**Alpha-amylase/trypsin inhibitor, putative, expressed (LOC_Os12g43490) in Oryza sativa**

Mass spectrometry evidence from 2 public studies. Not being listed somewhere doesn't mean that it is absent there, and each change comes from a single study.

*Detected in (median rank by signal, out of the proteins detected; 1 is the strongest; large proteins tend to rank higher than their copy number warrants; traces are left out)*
- leaf (Oryza sativa with Magnaporthe oryzae) — rank 750 of 2300 (1 study)
- seedling — rank 1400 of 4200 (1 study)

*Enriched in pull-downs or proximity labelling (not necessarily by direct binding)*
- pull-down from GPX1-overexpressing line vs wild type — pull-downs from native extracts of 2-week-old rice seedlings — 3.7x (n=3)